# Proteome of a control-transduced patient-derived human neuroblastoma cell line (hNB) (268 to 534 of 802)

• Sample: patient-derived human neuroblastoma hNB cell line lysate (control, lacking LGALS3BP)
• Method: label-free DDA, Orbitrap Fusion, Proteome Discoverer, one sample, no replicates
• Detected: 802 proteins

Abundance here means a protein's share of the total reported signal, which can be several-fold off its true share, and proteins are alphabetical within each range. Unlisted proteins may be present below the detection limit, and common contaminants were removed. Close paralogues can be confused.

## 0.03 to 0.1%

| gene | protein |
| --- | --- |
| ACTR3 | Actin-related protein 3 |
| AHCY | Adenosylhomocysteinase |
| AK2 | Adenylate kinase 2, mitochondrial |
| AKR1A1 | Aldo-keto reductase family 1 member A1 |
| ALCAM | CD166 antigen |
| ALDH2 | Aldehyde dehydrogenase, mitochondrial |
| ALDH9A1 | 4-trimethylaminobutyraldehyde dehydrogenase |
| ARL8B | ADP-ribosylation factor-like protein 8B |
| ARPC4 | Actin-related protein 2/3 complex subunit 4 |
| ARPC5 | Actin-related protein 2/3 complex subunit 5 |
| ATP5F1EP2 | ATP synthase subunit epsilon-like protein, mitochondrial |
| ATP5PO | ATP synthase peripheral stalk subunit OSCP, mitochondrial |
| BCAP31 | B-cell receptor-associated protein 31 |
| CACYBP | Calcyclin-binding protein |
| CAPNS1 | Calpain small subunit 1 |
| CAVIN1 | Caveolae-associated protein 1 |
| CAVIN3 | Caveolae-associated protein 3 |
| CCT2 | T-complex protein 1 subunit beta |
| CCT4 | T-complex protein 1 subunit delta |
| CCT7 | T-complex protein 1 subunit eta |
| CLTB | Clathrin light chain B |
| CMPK1 | UMP-CMP kinase |
| CNBP | CCHC-type zinc finger nucleic acid binding protein |
| COPB2 | Coatomer subunit beta' |
| CTNNA1 | Catenin alpha-1 |
| DCTN2 | Dynactin subunit 2 |
| DNAJB11 | DnaJ homolog subfamily B member 11 |
| EFHD2 | EF-hand domain-containing protein D2 |
| EFNB1 | Ephrin-B1 |
| EIF2S1 | Eukaryotic translation initiation factor 2 subunit 1 |
| EIF4H | Eukaryotic translation initiation factor 4H |
| ELOC | Elongin-C |
| FKBP10 | Peptidyl-prolyl cis-trans isomerase FKBP10 |
| FKBP2 | Peptidyl-prolyl cis-trans isomerase FKBP2 |
| FKBP9 | Peptidyl-prolyl cis-trans isomerase FKBP9 |
| GLG1 | Golgi apparatus protein 1 |
| GLOD4 | Glyoxalase domain-containing protein 4 |
| GNB1 | Guanine nucleotide-binding protein G(I)/G(S)/G(T) subunit beta-1 |
| GOT2 | Aspartate aminotransferase, mitochondrial |
| GRB2 | Growth factor receptor-bound protein 2 |
| HIBADH | 3-hydroxyisobutyrate dehydrogenase, mitochondrial |
| HMGCS1 | Hydroxymethylglutaryl-CoA synthase, cytoplasmic |
| HNRNPAB | Heterogeneous nuclear ribonucleoprotein A/B |
| HNRNPH1 | Heterogeneous nuclear ribonucleoprotein H |
| HNRNPL | Heterogeneous nuclear ribonucleoprotein L |
| HNRNPM | Heterogeneous nuclear ribonucleoprotein M |
| HNRNPUL2 | Heterogeneous nuclear ribonucleoprotein U-like protein 2 |
| HYOU1 | Hypoxia up-regulated protein 1 |
| IDH3A | Isocitrate dehydrogenase [NAD] subunit alpha, mitochondrial |
| ITGA1 | Integrin alpha-1 |
| KPNB1 | Importin subunit beta-1 |
| MAPK1 | Mitogen-activated protein kinase 1 |
| MAPRE1 | Microtubule-associated protein RP/EB family member 1 |
| MESD | LRP chaperone MESD |
| MYOF | Myoferlin |
| NASP | Nuclear autoantigenic sperm protein |
| NMT1 | Glycylpeptide N-tetradecanoyltransferase 1 |
| NRAS | GTPase NRas |
| NUDC | Nuclear migration protein nudC |
| NUTF2 | Nuclear transport factor 2 |
| PAICS | Bifunctional phosphoribosylaminoimidazole carboxylase/phosphoribosylaminoimidazole succinocarboxamide synthetase |
| PARK7 | Parkinson disease protein 7 |
| PCBP2 | Poly(rC)-binding protein 2 |
| PCNA | Proliferating cell nuclear antigen |
| PDCD5 | Programmed cell death protein 5 |
| PDHB | Pyruvate dehydrogenase E1 component subunit beta, mitochondrial |
| PFN1 | Profilin-1 |
| PGRMC1 | Membrane-associated progesterone receptor component 1 |
| PPM1A | Protein phosphatase 1A |
| PPM1B | Protein phosphatase 1B |
| PPP2R1A | Serine/threonine-protein phosphatase 2A 65 kDa regulatory subunit A alpha isoform |
| PPP3CA | Protein phosphatase 3 catalytic subunit alpha |
| PRDX5 | Peroxiredoxin-5, mitochondrial |
| PRKAR1A | cAMP-dependent protein kinase type I-alpha regulatory subunit |
| PSAT1 | Phosphoserine aminotransferase |
| PSMB5 | Proteasome subunit beta type-5 |
| PSMB6 | Proteasome subunit beta type-6 |
| PSMB7 | Proteasome subunit beta type-7 |
| PSMC2 | 26S proteasome regulatory subunit 7 |
| PSMD4 | 26S proteasome non-ATPase regulatory subunit 4 |
| PSME2 | Proteasome activator complex subunit 2 |
| PTGES3 | Prostaglandin E synthase 3 |
| QDPR | Dihydropteridine reductase |
| QKI | KH domain-containing RNA-binding protein QKI |
| RAB10 | Ras-related protein Rab-10 |
| RCN1 | Reticulocalbin-1 |
| RDX | Radixin |
| RPL13 | Large ribosomal subunit protein eL13 |
| RPL22 | Large ribosomal subunit protein eL22 |
| RPL23 | Large ribosomal subunit protein uL14 |
| RPL27 | Large ribosomal subunit protein eL27 |
| RPL27A | Large ribosomal subunit protein uL15 |
| RPL3 | Large ribosomal subunit protein uL3 |
| RPL31 | Large ribosomal subunit protein eL31 |
| RPL36 | Large ribosomal subunit protein eL36 |
| RPL6 | Large ribosomal subunit protein eL6 |
| RPS11 | Small ribosomal subunit protein uS17 |
| RPS15 | Small ribosomal subunit protein uS19 |
| RPS16 | Small ribosomal subunit protein uS9 |
| RPS26 | Small ribosomal subunit protein eS26 |
| RPS27 | Small ribosomal subunit protein eS27 |
| RRBP1 | Ribosome-binding protein 1 |
| SEC31A | Protein transport protein Sec31A |
| SF3B3 | Splicing factor 3B subunit 3 |
| SFPQ | Splicing factor, proline- and glutamine-rich |
| SKP1 | S-phase kinase-associated protein 1 |
| SLC25A5 | ADP/ATP translocase 2 |
| SND1 | Staphylococcal nuclease domain-containing protein 1 |
| SNRPC | U1 small nuclear ribonucleoprotein C |
| SPTBN1 | Spectrin beta chain, non-erythrocytic 1 |
| SRSF3 | Serine/arginine-rich splicing factor 3 |
| SUB1 | Activated RNA polymerase II transcriptional coactivator p15 |
| SZRD1 | SUZ RNA-binding domain-containing |
| TMED10 | Transmembrane emp24 domain-containing protein 10 |
| TMED9 | Transmembrane emp24 domain-containing protein 9 |
| TRIM28 | Transcription intermediary factor 1-beta |
| TUBA1A | Tubulin alpha-1A chain |
| UBE2L3 | Ubiquitin-conjugating enzyme E2 L3 |
| UBE2V2 | Ubiquitin-conjugating enzyme E2 variant 2 |
| UBQLN1 | Ubiquilin-1 |
| VAPA | Vesicle-associated membrane protein-associated protein A |
| YBX3 | Y-box-binding protein 3 |

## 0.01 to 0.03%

| gene | protein |
| --- | --- |
| ACADL | Long-chain specific acyl-CoA dehydrogenase, mitochondrial |
| ACLY | ATP-citrate synthase |
| ACP1 | Low molecular weight phosphotyrosine protein phosphatase |
| ACTR2 | Actin-related protein 2 |
| ALDH3A1 | Aldehyde dehydrogenase, dimeric NADP-preferring |
| ALDH3A2 | Aldehyde dehydrogenase family 3 member A2 |
| ALDH7A1 | Alpha-aminoadipic semialdehyde dehydrogenase |
| ANP32B | Acidic leucine-rich nuclear phosphoprotein 32 family member B |
| ANP32E | Acidic leucine-rich nuclear phosphoprotein 32 family member E |
| API5 | Apoptosis inhibitor 5 |
| ARG1 | Arginase-1 |
| ARL3 | ADP-ribosylation factor-like protein 3 |
| ARPP19 | cAMP-regulated phosphoprotein 19 |
| ATP6V1E1 | V-type proton ATPase subunit E 1 |
| ATXN2L | Ataxin-2-like protein |
| BIN1 | Myc box-dependent-interacting protein 1 |
| BTF3 | Transcription factor BTF3 |
| CADM1 | Cell adhesion molecule 1 |
| CAPZA1 | F-actin-capping protein subunit alpha-1 |
| CCT5 | T-complex protein 1 subunit epsilon |
| CCT6A | T-complex protein 1 subunit zeta |
| CDC37 | Hsp90 co-chaperone Cdc37 |
| CHTOP | Chromatin target of PRMT1 protein |
| CORO1B | Coronin-1B |
| COTL1 | Coactosin-like protein |
| CPNE1 | Copine-1 |
| CRK | Adapter molecule crk |
| CSRP1 | Cysteine and glycine-rich protein 1 |
| CSTF2 | Cleavage stimulation factor subunit 2 |
| DAD1 | Dolichyl-diphosphooligosaccharide--protein glycosyltransferase subunit DAD1 |
| DAG1 | Dystroglycan 1 |
| DBNL | Drebrin-like protein |
| DDX39A | ATP-dependent RNA helicase DDX39A |
| DDX5 | Probable ATP-dependent RNA helicase DDX5 |
| EIF3K | Eukaryotic translation initiation factor 3 subunit K |
| ERH | Enhancer of rudimentary homolog |
| ERO1A | ERO1-like protein alpha |
| ETFA | Electron transfer flavoprotein subunit alpha, mitochondrial |
| ETFB | Electron transfer flavoprotein subunit beta |
| FAM114A1 | Protein NOXP20 |
| FASN | Fatty acid synthase |
| FKBP4 | Peptidyl-prolyl cis-trans isomerase FKBP4 |
| FSTL1 | Follistatin-related protein 1 |
| G3BP1 | Ras GTPase-activating protein-binding protein 1 |
| G6PD | Glucose-6-phosphate 1-dehydrogenase |
| GDA | Guanine deaminase |
| GLB1 | Beta-galactosidase |
| GLO1 | Lactoylglutathione lyase |
| GNAI2 | Guanine nucleotide-binding protein G(i) subunit alpha-2 |
| GRPEL1 | GrpE protein homolog 1, mitochondrial |
| HNRNPR | Heterogeneous nuclear ribonucleoprotein R |
| HPCAL1 | Hippocalcin-like protein 1 |
| IDH2 | Isocitrate dehydrogenase [NADP], mitochondrial |
| ITGA6 | Integrin alpha-6 |
| ITGB5 | Integrin beta-5 |
| JPT1 | Jupiter microtubule associated homolog 1 |
| JUP | Junction plakoglobin |
| KHDRBS1 | KH domain-containing, RNA-binding, signal transduction-associated protein 1 |
| KLC1 | Kinesin light chain 1 |
| LAP3 | Cytosol aminopeptidase |
| LDHB | L-lactate dehydrogenase B chain |
| LGALS7 | Galectin-7 |
| LRRFIP1 | Leucine-rich repeat flightless-interacting protein 1 |
| MANF | Mesencephalic astrocyte-derived neurotrophic factor |
| MYG1 | MYG1 exonuclease |
| NFU1 | NFU1 iron-sulfur cluster scaffold homolog, mitochondrial |
| NSFL1C | NSFL1 cofactor p47 |
| NUCKS1 | Nuclear ubiquitous casein and cyclin-dependent kinase substrate 1 |
| NUDCD2 | NudC domain-containing protein 2 |
| OTUB1 | Ubiquitin thioesterase OTUB1 |
| P4HA1 | Prolyl 4-hydroxylase subunit alpha-1 |
| PAK1 | Serine/threonine-protein kinase PAK 1 |
| PCNP | PEST proteolytic signal-containing nuclear protein |
| PDLIM4 | PDZ and LIM domain protein 4 |
| PDLIM5 | PDZ and LIM domain protein 5 |
| PFDN2 | Prefoldin subunit 2 |
| PFDN6 | Prefoldin subunit 6 |
| PGRMC2 | Membrane-associated progesterone receptor component 2 |
| PHGDH | D-3-phosphoglycerate dehydrogenase |
| PLCH1 | 1-phosphatidylinositol 4,5-bisphosphate phosphodiesterase eta-1 |
| PLS3 | Plastin-3 |
| PPID | Peptidyl-prolyl cis-trans isomerase D |
| PPP1CA | Serine/threonine-protein phosphatase PP1-alpha catalytic subunit |
| PPP2R2A | Serine/threonine-protein phosphatase 2A 55 kDa regulatory subunit B alpha isoform |
| PRDX6 | Peroxiredoxin-6 |
| PREP | Prolyl endopeptidase |
| PSIP1 | PC4 and SFRS1-interacting protein |
| PSMB3 | Proteasome subunit beta type-3 |
| PSMC1 | 26S proteasome regulatory subunit 4 |
| PSMC3 | 26S proteasome regulatory subunit 6A |
| PSMC6 | 26S proteasome regulatory subunit 10B |
| PSPH | Phosphoserine phosphatase |
| PTMA | Prothymosin alpha |
| RAB14 | Ras-related protein Rab-14 |
| RAB18 | Ras-related protein Rab-18 |
| RAP2B | Ras-related protein Rap-2b |
| RAP2C | Ras-related protein Rap-2c |
| RBMX | RNA-binding motif protein, X chromosome |
| RCC2 | Protein RCC2 |
| RPL10 | Large ribosomal subunit protein uL16 |
| RPL13AP3 | Putative ribosomal protein uL13-like |
| RPL14 | Large ribosomal subunit protein eL14 |
| RPL15 | Large ribosomal subunit protein eL15 |
| RPL17 | Large ribosomal subunit protein uL22 |
| RPL19 | Large ribosomal subunit protein eL19 |
| RPL24 | Large ribosomal subunit protein eL24 |
| RPL26 | Large ribosomal subunit protein uL24 |
| RPL30 | Large ribosomal subunit protein eL30 |
| RPL34 | Large ribosomal subunit protein eL34 |
| RPL4 | Large ribosomal subunit protein uL4 |
| RPL7 | Large ribosomal subunit protein uL30 |
| RPL8 | Large ribosomal subunit protein uL2 |
| RPN2 | Dolichyl-diphosphooligosaccharide--protein glycosyltransferase subunit 2 |
| RPS14 | Small ribosomal subunit protein uS11 |
| RPS15A | Small ribosomal subunit protein uS8 |
| RRAS | Ras-related protein R-Ras |
| RTCB | RNA-splicing ligase RtcB homolog |
| SCP2 | Sterol carrier protein 2 |
| SEC22B | Vesicle-trafficking protein SEC22b |
| SEPTIN7 | Septin-7 |
| SH3BGRL | Adapter SH3BGRL |
| SH3GL1 | Endophilin-A2 |
| SH3KBP1 | SH3 domain-containing kinase-binding protein 1 |
| SMAP | Small acidic protein |
| SNRPD2 | Small nuclear ribonucleoprotein Sm D2 |
| SNRPD3 | Small nuclear ribonucleoprotein Sm D3 |
| SNRPE | Small nuclear ribonucleoprotein E |
| SRI | Sorcin |
| SRSF1 | Serine/arginine-rich splicing factor 1 |
| SRSF5 | Serine/arginine-rich splicing factor 5 |
| STRAP | Serine-threonine kinase receptor-associated protein |
| TAGLN | Transgelin |
| TARDBP | TAR DNA-binding protein 43 |
| TBCA | Tubulin-specific chaperone A |
| TCP1 | T-complex protein 1 subunit alpha |
| TMA7 | Translation machinery-associated protein 7 |
| TMEM43 | Transmembrane protein 43 |
| TMSB10 | Thymosin beta-10 |
| TPD52L2 | Tumor protein D54 |
| TXNDC5 | Thioredoxin domain-containing protein 5 |
| U2AF2 | Splicing factor U2AF 65 kDa subunit |
| UGDH | UDP-glucose 6-dehydrogenase |
| VAT1 | Synaptic vesicle membrane protein VAT-1 homolog |
| WBP2 | WW domain-binding protein 2 |
| XPNPEP1 | Xaa-Pro aminopeptidase 1 |